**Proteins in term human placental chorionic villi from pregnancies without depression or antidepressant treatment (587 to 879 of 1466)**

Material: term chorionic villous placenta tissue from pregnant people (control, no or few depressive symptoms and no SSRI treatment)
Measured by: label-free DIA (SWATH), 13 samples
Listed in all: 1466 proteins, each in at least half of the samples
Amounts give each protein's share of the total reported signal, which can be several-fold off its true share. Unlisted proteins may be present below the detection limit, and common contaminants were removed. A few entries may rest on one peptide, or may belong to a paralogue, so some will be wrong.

| rank | gene | name | abundance (%) |
| --- | --- | --- | --- |
| 587 | KHSRP | Far upstream element-binding protein 2 | 0.018 |
| 588 | CALD1 | Caldesmon | 0.018 |
| 589 | RPS10 | Small ribosomal subunit protein eS10 | 0.018 |
| 590 | HPGD | 15-hydroxyprostaglandin dehydrogenase [NAD(+)] | 0.018 |
| 591 | IGLC3 | Immunoglobulin lambda constant 3 | 0.018 |
| 592 | CBX3 | Chromobox protein homolog 3 | 0.017 |
| 593 | SNRPG | Small nuclear ribonucleoprotein G | 0.017 |
| 594 | COMT | Catechol O-methyltransferase | 0.017 |
| 595 | DNAJC3 | DnaJ homolog subfamily C member 3 | 0.017 |
| 596 | TYMP | Thymidine phosphorylase | 0.017 |
| 597 | ANPEP | Aminopeptidase N | 0.017 |
| 598 | NDUFS3 | NADH dehydrogenase [ubiquinone] iron-sulfur protein 3, mitochondrial | 0.017 |
| 599 | CCT4 | T-complex protein 1 subunit delta | 0.017 |
| 600 | RPL18 | Large ribosomal subunit protein eL18 | 0.017 |
| 601 | TMED10 | Transmembrane emp24 domain-containing protein 10 | 0.017 |
| 602 | PPBP | Platelet basic protein | 0.017 |
| 603 | ACAT1 | Acetyl-CoA acetyltransferase, mitochondrial | 0.017 |
| 604 | RTCB | RNA-splicing ligase RtcB homolog | 0.017 |
| 605 | DPT | Dermatopontin | 0.017 |
| 606 | LBP | Lipopolysaccharide-binding protein | 0.017 |
| 607 | SERPINF1 | Pigment epithelium-derived factor | 0.017 |
| 608 | SSB | Lupus La protein | 0.017 |
| 609 | APRT | Adenine phosphoribosyltransferase | 0.017 |
| 610 | LRP1 | Prolow-density lipoprotein receptor-related protein 1 | 0.017 |
| 611 | NDUFS1 | NADH-ubiquinone oxidoreductase 75 kDa subunit, mitochondrial | 0.017 |
| 612 | HP | Haptoglobin | 0.017 |
| 613 | GNG12 | Guanine nucleotide-binding protein G(I)/G(S)/G(O) subunit gamma-12 | 0.017 |
| 614 | RPL14 | Large ribosomal subunit protein eL14 | 0.017 |
| 615 | TXNDC17 | Thioredoxin domain-containing protein 17 | 0.017 |
| 616 | FH | Fumarate hydratase, mitochondrial | 0.016 |
| 617 | SNX3 | Sorting nexin-3 | 0.016 |
| 618 | SLC25A3 | Solute carrier family 25 member 3 | 0.016 |
| 619 | APEH | Acylamino-acid-releasing enzyme | 0.016 |
| 620 | PSMD13 | 26S proteasome non-ATPase regulatory subunit 13 | 0.016 |
| 621 | ATP5MG | ATP synthase F(0) complex subunit g, mitochondrial | 0.016 |
| 622 | ITGA1 | Integrin alpha-1 | 0.016 |
| 623 | NIPSNAP3A | Protein NipSnap homolog 3A | 0.016 |
| 624 | ATP5ME | ATP synthase F(0) complex subunit e, mitochondrial | 0.016 |
| 625 | MYOF | Myoferlin | 0.016 |
| 626 | SNRPN | Small nuclear ribonucleoprotein-associated protein N | 0.016 |
| 627 | COPB1 | Coatomer subunit beta | 0.016 |
| 628 | EGFR | Epidermal growth factor receptor | 0.016 |
| 629 | PECAM1 | Platelet endothelial cell adhesion molecule | 0.016 |
| 630 | ARL8B | ADP-ribosylation factor-like protein 8B | 0.016 |
| 631 | EHD1 | EH domain-containing protein 1 | 0.016 |
| 632 | HNRNPAB | Heterogeneous nuclear ribonucleoprotein A/B | 0.016 |
| 633 | IGKV2D-28 | Immunoglobulin kappa variable 2D-28 | 0.016 |
| 634 | HP1BP3 | Heterochromatin protein 1-binding protein 3 | 0.016 |
| 635 | YWHAH | 14-3-3 protein eta | 0.016 |
| 636 | HNRNPU | Heterogeneous nuclear ribonucleoprotein U | 0.016 |
| 637 | HINT1 | Adenosine 5'-monophosphoramidase HINT1 | 0.016 |
| 638 | RPS2 | Small ribosomal subunit protein uS5 | 0.016 |
| 639 | CYCS | Cytochrome c | 0.016 |
| 640 | RPS3A | Small ribosomal subunit protein eS1 | 0.016 |
| 641 | ATP5PF | ATP synthase peripheral stalk subunit F6, mitochondrial | 0.016 |
| 642 | PAPPA2 | Pappalysin-2 | 0.016 |
| 643 | LMAN1 | Protein ERGIC-53 | 0.016 |
| 644 | GRHPR | Glyoxylate reductase/hydroxypyruvate reductase | 0.015 |
| 645 | ANXA7 | Annexin A7 | 0.015 |
| 646 | PDLIM5 | PDZ and LIM domain protein 5 | 0.015 |
| 647 | SF3B3 | Splicing factor 3B subunit 3 | 0.015 |
| 648 | PABPC1 | Polyadenylate-binding protein 1 | 0.015 |
| 649 | USP7 | Ubiquitin carboxyl-terminal hydrolase 7 | 0.015 |
| 650 | PDXK | Pyridoxal kinase | 0.015 |
| 651 | RPS8 | Small ribosomal subunit protein eS8 | 0.015 |
| 652 | SLC25A6 | ADP/ATP translocase 3 | 0.015 |
| 653 | EIF3I | Eukaryotic translation initiation factor 3 subunit I | 0.015 |
| 654 | ERO1A | ERO1-like protein alpha | 0.015 |
| 655 | CPT2 | Carnitine O-palmitoyltransferase 2, mitochondrial | 0.015 |
| 656 | MYO1C | Unconventional myosin-Ic | 0.015 |
| 657 | GPX1 | Glutathione peroxidase 1 | 0.015 |
| 658 | NASP | Nuclear autoantigenic sperm protein | 0.015 |
| 659 | LAMP2 | Lysosome-associated membrane glycoprotein 2 | 0.015 |
| 660 | CTNND1 | Catenin delta-1 | 0.015 |
| 661 | TMEM43 | Transmembrane protein 43 | 0.015 |
| 662 | SERPING1 | Plasma protease C1 inhibitor | 0.015 |
| 663 | FUBP1 | Far upstream element-binding protein 1 | 0.015 |
| 664 | CLIC5 | Chloride intracellular channel protein 5 | 0.015 |
| 665 | ATP5PB | ATP synthase peripheral stalk subunit b, mitochondrial | 0.015 |
| 666 | TUBB4B | Tubulin beta-4B chain | 0.015 |
| 667 | USO1 | General vesicular transport factor p115 | 0.015 |
| 668 | NME1 | Nucleoside diphosphate kinase A | 0.015 |
| 669 | UGGT1 | UDP-glucose:glycoprotein glucosyltransferase 1 | 0.015 |
| 670 | RUVBL2 | RuvB-like 2 | 0.015 |
| 671 | PSMC3 | 26S proteasome regulatory subunit 6A | 0.015 |
| 672 | OSTF1 | Osteoclast-stimulating factor 1 | 0.015 |
| 673 | RPL4 | Large ribosomal subunit protein uL4 | 0.015 |
| 674 | EIF3E | Eukaryotic translation initiation factor 3 subunit E | 0.015 |
| 675 | NDUFS8 | NADH dehydrogenase [ubiquinone] iron-sulfur protein 8, mitochondrial | 0.015 |
| 676 | ANXA11 | Annexin A11 | 0.015 |
| 677 | RCN2 | Reticulocalbin-2 | 0.015 |
| 678 | EIF4A2 | Eukaryotic initiation factor 4A-II | 0.014 |
| 679 | IGHV4-38-2 | Immunoglobulin heavy variable 4-38-2 | 0.014 |
| 680 | PCMT1 | Protein-L-isoaspartate(D-aspartate) O-methyltransferase | 0.014 |
| 681 | ITGA5 | Integrin alpha-5 | 0.014 |
| 682 | PACSIN2 | Protein kinase C and casein kinase substrate in neurons protein 2 | 0.014 |
| 683 | RPL13 | Large ribosomal subunit protein eL13 | 0.014 |
| 684 | ORM2 | Alpha-1-acid glycoprotein 2 | 0.014 |
| 685 | ACO2 | Aconitate hydratase, mitochondrial | 0.014 |
| 686 | TCP1 | T-complex protein 1 subunit alpha | 0.014 |
| 687 | PSMB3 | Proteasome subunit beta type-3 | 0.014 |
| 688 | PSMD14 | 26S proteasome non-ATPase regulatory subunit 14 | 0.014 |
| 689 | IGHV3-15 | Immunoglobulin heavy variable 3-15 | 0.014 |
| 690 | DDX1 | ATP-dependent RNA helicase DDX1 | 0.014 |
| 691 | NUCB1 | Nucleobindin-1 | 0.014 |
| 692 | CAST | Calpastatin | 0.014 |
| 693 | PPA1 | Inorganic pyrophosphatase | 0.014 |
| 694 | QPRT | Nicotinate-nucleotide pyrophosphorylase [carboxylating] | 0.014 |
| 695 | NANS | N-acetylneuraminate-9-phosphate synthase | 0.014 |
| 696 | CRKL | Crk-like protein | 0.014 |
| 697 | RPS5 | Small ribosomal subunit protein uS7 | 0.014 |
| 698 | ATP6V1B2 | V-type proton ATPase subunit B, brain isoform | 0.014 |
| 699 | APOA4 | Apolipoprotein A-IV | 0.014 |
| 700 | F9 | Coagulation factor IX | 0.014 |
| 701 | MVP | Major vault protein | 0.014 |
| 702 | RALY | RNA-binding protein Raly | 0.014 |
| 703 | HMGB1 | High mobility group protein B1 | 0.014 |
| 704 | ARPC5L | Actin-related protein 2/3 complex subunit 5-like protein | 0.014 |
| 705 | ASAH1 | Acid ceramidase | 0.014 |
| 706 | CORO1A | Coronin-1A | 0.013 |
| 707 | VPS29 | Vacuolar protein sorting-associated protein 29 | 0.013 |
| 708 | ARCN1 | Coatomer subunit delta | 0.013 |
| 709 | CAPN2 | Calpain-2 catalytic subunit | 0.013 |
| 710 | SLC3A2 | Amino acid transporter heavy chain SLC3A2 | 0.013 |
| 711 | RPS25 | Small ribosomal subunit protein eS25 | 0.013 |
| 712 | EFEMP1 | EGF-containing fibulin-like extracellular matrix protein 1 | 0.013 |
| 713 | RPL30 | Large ribosomal subunit protein eL30 | 0.013 |
| 714 | ATP6V1E1 | V-type proton ATPase subunit E 1 | 0.013 |
| 715 | PPM1F | Protein phosphatase 1F | 0.013 |
| 716 | CD44 | CD44 antigen | 0.013 |
| 717 | CFB | Complement factor B | 0.013 |
| 718 | AHSP | Alpha-hemoglobin-stabilizing protein | 0.013 |
| 719 | POSTN | Periostin | 0.013 |
| 720 | CSPG4 | Chondroitin sulfate proteoglycan 4 | 0.013 |
| 721 | SERPINE2 | Glia-derived nexin | 0.013 |
| 722 | ACSS1 | Acetyl-coenzyme A synthetase 2-like, mitochondrial | 0.013 |
| 723 | SEPTIN11 | Septin-11 | 0.013 |
| 724 | CD36 | Platelet glycoprotein 4 | 0.013 |
| 725 | PAPPA | Pappalysin-1 | 0.013 |
| 726 | BLVRA | Biliverdin reductase A | 0.013 |
| 727 | NME2 | Nucleoside diphosphate kinase B | 0.013 |
| 728 | TPM2 | Tropomyosin beta chain | 0.013 |
| 729 | DIABLO | Diablo IAP-binding mitochondrial protein | 0.013 |
| 730 | ACP1 | Low molecular weight phosphotyrosine protein phosphatase | 0.013 |
| 731 | RAP2B | Ras-related protein Rap-2b | 0.013 |
| 732 | NAP1L1 | Nucleosome assembly protein 1-like 1 | 0.012 |
| 733 | PEA15 | Astrocytic phosphoprotein PEA-15 | 0.012 |
| 734 | SPTA1 | Spectrin alpha chain, erythrocytic 1 | 0.012 |
| 735 | UBE2D3 | Ubiquitin-conjugating enzyme E2 D3 | 0.012 |
| 736 | DDX17 | Probable ATP-dependent RNA helicase DDX17 | 0.012 |
| 737 | CDC37 | Hsp90 co-chaperone Cdc37 | 0.012 |
| 738 | GMFB | Glia maturation factor beta | 0.012 |
| 739 | ITGB4 | Integrin beta-4 | 0.012 |
| 740 | CGA | Glycoprotein hormones alpha chain | 0.012 |
| 741 | RPL22 | Large ribosomal subunit protein eL22 | 0.012 |
| 742 | RPL5 | Large ribosomal subunit protein uL18 | 0.012 |
| 743 | RBM3 | RNA-binding protein 3 | 0.012 |
| 744 | CAPS | Calcyphosin | 0.012 |
| 745 | ABHD11 | sn-1-specific diacylglycerol lipase ABHD11 | 0.012 |
| 746 | COPE | Coatomer subunit epsilon | 0.012 |
| 747 | MRC1 | Macrophage mannose receptor 1 | 0.012 |
| 748 | HNRNPF | Heterogeneous nuclear ribonucleoprotein F | 0.012 |
| 749 | PSMD8 | 26S proteasome non-ATPase regulatory subunit 8 | 0.012 |
| 750 | COPZ1 | Coatomer subunit zeta-1 | 0.012 |
| 751 | SUMO4 | Small ubiquitin-related modifier 4 | 0.012 |
| 752 | PSMD7 | 26S proteasome non-ATPase regulatory subunit 7 | 0.012 |
| 753 | CORO1C | Coronin-1C | 0.012 |
| 754 | CPPED1 | Serine/threonine-protein phosphatase CPPED1 | 0.012 |
| 755 | GBA1 | Lysosomal acid glucosylceramidase | 0.012 |
| 756 | ARHGDIB | Rho GDP-dissociation inhibitor 2 | 0.012 |
| 757 | PSMD12 | 26S proteasome non-ATPase regulatory subunit 12 | 0.012 |
| 758 | IGHM | Immunoglobulin heavy constant mu | 0.012 |
| 759 | MTPN | Myotrophin | 0.012 |
| 760 | PFDN1 | Prefoldin subunit 1 | 0.012 |
| 761 | MYH11 | Myosin-11 | 0.012 |
| 762 | AP2A2 | AP-2 complex subunit alpha-2 | 0.012 |
| 763 | AKR7A2 | Aflatoxin B1 aldehyde reductase member 2 | 0.012 |
| 764 | RPL27 | Large ribosomal subunit protein eL27 | 0.012 |
| 765 | RAB10 | Ras-related protein Rab-10 | 0.012 |
| 766 | KARS1 | Lysine--tRNA ligase | 0.012 |
| 767 | ESD | S-formylglutathione hydrolase | 0.012 |
| 768 | CDH5 | Cadherin-5 | 0.011 |
| 769 | STT3A | Dolichyl-diphosphooligosaccharide--protein glycosyltransferase subunit STT3A | 0.011 |
| 770 | SEC31A | Protein transport protein Sec31A | 0.011 |
| 771 | VDAC3 | Non-selective voltage-gated ion channel VDAC3 | 0.011 |
| 772 | SERPINE1 | Plasminogen activator inhibitor 1 | 0.011 |
| 773 | BCAT2 | Branched-chain-amino-acid aminotransferase, mitochondrial | 0.011 |
| 774 | PYGL | Glycogen phosphorylase, liver form | 0.011 |
| 775 | TMED9 | Transmembrane emp24 domain-containing protein 9 | 0.011 |
| 776 | CPB2 | Carboxypeptidase B2 | 0.011 |
| 777 | RPL7A | Large ribosomal subunit protein eL8 | 0.011 |
| 778 | OTUB1 | Ubiquitin thioesterase OTUB1 | 0.011 |
| 779 | TFPI2 | Tissue factor pathway inhibitor 2 | 0.011 |
| 780 | RDH13 | Retinol dehydrogenase 13 | 0.011 |
| 781 | PFDN2 | Prefoldin subunit 2 | 0.011 |
| 782 | DARS1 | Aspartate--tRNA ligase, cytoplasmic | 0.011 |
| 783 | CKB | Creatine kinase B-type | 0.011 |
| 784 | SDHA | Succinate dehydrogenase [ubiquinone] flavoprotein subunit, mitochondrial | 0.011 |
| 785 | CAVIN3 | Caveolae-associated protein 3 | 0.011 |
| 786 | DPYSL3 | Dihydropyrimidinase-related protein 3 | 0.011 |
| 787 | AOC3 | Amine oxidase [copper-containing] 3 | 0.011 |
| 788 | CAV1 | Caveolin-1 | 0.011 |
| 789 | BZW2 | eIF5-mimic protein 1 | 0.011 |
| 790 | GUSB | Beta-glucuronidase | 0.011 |
| 791 | NACA | Nascent polypeptide-associated complex subunit alpha, muscle-specific form | 0.011 |
| 792 | CSRP1 | Cysteine and glycine-rich protein 1 | 0.011 |
| 793 | SPARC | SPARC | 0.011 |
| 794 | SNRPD2 | Small nuclear ribonucleoprotein Sm D2 | 0.011 |
| 795 | ANP32E | Acidic leucine-rich nuclear phosphoprotein 32 family member E | 0.011 |
| 796 | DNM2 | Dynamin-2 | 0.011 |
| 797 | RPL6 | Large ribosomal subunit protein eL6 | 0.011 |
| 798 | APOC1 | Apolipoprotein C-I | 0.011 |
| 799 | COPA | Coatomer subunit alpha | 0.011 |
| 800 | APOA2 | Apolipoprotein A-II | 0.011 |
| 801 | LONP1 | Lon protease homolog, mitochondrial | 0.011 |
| 802 | PTMS | Parathymosin | 0.011 |
| 803 | LSM7 | U6 snRNA-associated Sm-like protein LSm7 | 0.011 |
| 804 | SSR1 | Translocon-associated protein subunit alpha | 0.011 |
| 805 | ACTR1A | Alpha-centractin | 0.011 |
| 806 | COBLL1 | Cordon-bleu protein-like 1 | 0.011 |
| 807 | PSMD6 | 26S proteasome non-ATPase regulatory subunit 6 | 0.011 |
| 808 | ILVBL | 2-hydroxyacyl-CoA lyase 2 | 0.011 |
| 809 | MFGE8 | Lactadherin | 0.011 |
| 810 | ELAVL1 | ELAV-like protein 1 | 0.011 |
| 811 | EIF3B | Eukaryotic translation initiation factor 3 subunit B | 0.011 |
| 812 | DUT | Deoxyuridine 5'-triphosphate nucleotidohydrolase, mitochondrial | 0.011 |
| 813 | SRSF9 | Serine/arginine-rich splicing factor 9 | 0.011 |
| 814 | RPL9 | Large ribosomal subunit protein uL6 | 0.011 |
| 815 | USP14 | Ubiquitin carboxyl-terminal hydrolase 14 | 0.011 |
| 816 | CORO1B | Coronin-1B | 0.01 |
| 817 | SEPTIN7 | Septin-7 | 0.01 |
| 818 | PLS3 | Plastin-3 | 0.01 |
| 819 | NEDD8 | Ubiquitin-like protein NEDD8 | 0.01 |
| 820 | TXNRD1 | Thioredoxin reductase 1, cytoplasmic | 0.01 |
| 821 | PURA | Transcriptional activator protein Pur-alpha | 0.01 |
| 822 | CCT7 | T-complex protein 1 subunit eta | 0.01 |
| 823 | ACO1 | Cytoplasmic aconitate hydratase | 0.01 |
| 824 | C5 | Complement C5 | 0.01 |
| 825 | RNPEP | Aminopeptidase B | 0.01 |
| 826 | SCIN | Scinderin | 0.01 |
| 827 | DHX9 | ATP-dependent RNA helicase A | 0.01 |
| 828 | RAB5C | Ras-related protein Rab-5C | 0.01 |
| 829 | TARS1 | Threonine--tRNA ligase 1, cytoplasmic | 0.01 |
| 830 | ACADS | Short-chain specific acyl-CoA dehydrogenase, mitochondrial | 0.01 |
| 831 | AK1 | Adenylate kinase isoenzyme 1 | 0.01 |
| 832 | H3-3A | Histone H3.3 | 0.01 |
| 833 | ACAA2 | 3-ketoacyl-CoA thiolase, mitochondrial | 0.0099 |
| 834 | MPP1 | 55 kDa erythrocyte membrane protein | 0.0099 |
| 835 | EIF3K | Eukaryotic translation initiation factor 3 subunit K | 0.0099 |
| 836 | GPI | Glucose-6-phosphate isomerase | 0.0098 |
| 837 | PPP2CA | Serine/threonine-protein phosphatase 2A catalytic subunit alpha isoform | 0.0098 |
| 838 | AIFM1 | Apoptosis-inducing factor 1, mitochondrial | 0.0098 |
| 839 | PSMC2 | 26S proteasome regulatory subunit 7 | 0.0098 |
| 840 | PSMD11 | 26S proteasome non-ATPase regulatory subunit 11 | 0.0098 |
| 841 | SEC11A | Signal peptidase complex catalytic subunit SEC11A | 0.0097 |
| 842 | PLOD3 | Multifunctional procollagen lysine hydroxylase and glycosyltransferase LH3 | 0.0097 |
| 843 | SPTB | Spectrin beta chain, erythrocytic | 0.0096 |
| 844 | PDCD10 | Programmed cell death protein 10 | 0.0095 |
| 845 | HPRT1 | Hypoxanthine-guanine phosphoribosyltransferase | 0.0094 |
| 846 | F12 | Coagulation factor XII | 0.0094 |
| 847 | RAB1B | Ras-related protein Rab-1B | 0.0093 |
| 848 | DYNC1H1 | Cytoplasmic dynein 1 heavy chain 1 | 0.0093 |
| 849 | SORBS2 | Sorbin and SH3 domain-containing protein 2 | 0.0093 |
| 850 | ARPC1B | Actin-related protein 2/3 complex subunit 1B | 0.0093 |
| 851 | EMILIN1 | EMILIN-1 | 0.0093 |
| 852 | ANK1 | Ankyrin-1 | 0.0092 |
| 853 | TRIM28 | Transcription intermediary factor 1-beta | 0.0092 |
| 854 | F11R | Junctional adhesion molecule A | 0.0092 |
| 855 | CNN1 | Calponin-1 | 0.0091 |
| 856 | CRK | Adapter molecule crk | 0.0091 |
| 857 | GNPDA1 | Glucosamine-6-phosphate deaminase 1 | 0.0091 |
| 858 | CFI | Complement factor I | 0.009 |
| 859 | SEL1L | Protein sel-1 homolog 1 | 0.009 |
| 860 | XPNPEP1 | Xaa-Pro aminopeptidase 1 | 0.009 |
| 861 | STMN1 | Stathmin | 0.0089 |
| 862 | PSMD1 | 26S proteasome non-ATPase regulatory subunit 1 | 0.0089 |
| 863 | GPD2 | Glycerol-3-phosphate dehydrogenase, mitochondrial | 0.0089 |
| 864 | HEXA | Beta-hexosaminidase subunit alpha | 0.0089 |
| 865 | CD93 | Complement component C1q receptor | 0.0089 |
| 866 | LSM3 | U6 snRNA-associated Sm-like protein LSm3 | 0.0088 |
| 867 | CTNNB1 | Catenin beta-1 | 0.0087 |
| 868 | EML2 | Echinoderm microtubule-associated protein-like 2 | 0.0087 |
| 869 | PRPF19 | Pre-mRNA-processing factor 19 | 0.0087 |
| 870 | SDHB | Succinate dehydrogenase [ubiquinone] iron-sulfur subunit, mitochondrial | 0.0087 |
| 871 | PARVA | Alpha-parvin | 0.0087 |
| 872 | COPG1 | Coatomer subunit gamma-1 | 0.0086 |
| 873 | VWF | von Willebrand factor | 0.0086 |
| 874 | RPL15 | Large ribosomal subunit protein eL15 | 0.0086 |
| 875 | FKBP10 | Peptidyl-prolyl cis-trans isomerase FKBP10 | 0.0086 |
| 876 | LYZ | Lysozyme C | 0.0086 |
| 877 | GOT1 | Aspartate aminotransferase, cytoplasmic | 0.0085 |
| 878 | VASP | Vasodilator-stimulated phosphoprotein | 0.0085 |
| 879 | GDF15 | Growth/differentiation factor 15 | 0.0085 |